Title: LHCA2 – Chlorophyll a-b binding protein, chloroplastic, Chlamydomonas reinhardtii

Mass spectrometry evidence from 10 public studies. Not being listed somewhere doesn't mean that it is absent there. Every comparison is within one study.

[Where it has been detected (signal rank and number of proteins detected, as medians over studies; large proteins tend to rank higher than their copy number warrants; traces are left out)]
cultured cells: #110 of 1900 (8 studies, middle half 66 to 190)

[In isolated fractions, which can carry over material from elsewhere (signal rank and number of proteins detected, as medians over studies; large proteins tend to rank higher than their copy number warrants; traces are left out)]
cultured cells, thylakoid membranes: #41 of 1300 (1 study)
chloroplasts, thylakoid membranes: #41 of 380 (1 study)

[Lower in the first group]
Chlamydomonas reinhardtii cells grown photoautotrophically in TP medium (strains CC-124, CC-125 and CC-4375 IFT46::YFP) | high light for 24 h vs normal light | 2× (n=12)